Gallus gallus CMAS (N-acylneuraminate cytidylyltransferase)

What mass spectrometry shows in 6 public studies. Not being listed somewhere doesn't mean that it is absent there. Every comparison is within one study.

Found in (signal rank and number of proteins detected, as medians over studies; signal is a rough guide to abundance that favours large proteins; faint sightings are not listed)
  brain  rank 3000 of 6300 (1 study)
  liver  rank 2900 of 5300 (1 study)
  bursa of Fabricius (Gallus gallus with Reticuloendotheliosis virus)  rank 3100 of 5600 (1 study)
  DT40 cells  rank 4000 of 6100 (1 study)

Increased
  chondrogenic micromass cultures from chicken embryonic limb bud chondroprogenitor cells | day 15 vs day 1 of chondrogenic culture | 3.7x (n=3)
  chondrogenic micromass cultures from chicken embryonic limb bud chondroprogenitor cells | day 6 vs day 1 of chondrogenic culture | 2.7x (n=3)

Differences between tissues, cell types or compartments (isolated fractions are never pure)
  Gallus gallus embryo cells | migrasomes (collagen) vs cell body | 1.4x lower (n=3)